# PG 18:0_20:2

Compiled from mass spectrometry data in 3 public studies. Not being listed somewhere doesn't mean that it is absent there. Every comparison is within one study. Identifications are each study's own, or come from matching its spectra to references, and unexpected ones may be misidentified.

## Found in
- kidney (Mus musculus); 1 study
- liver (Mus musculus); 1 study

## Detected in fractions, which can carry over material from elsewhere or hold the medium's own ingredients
- heart, mitochondria (Mus musculus); 1 study

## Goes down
- liver of adult male mice; chronic 10% CCl4 vs olive oil control: 1.6× (n=6)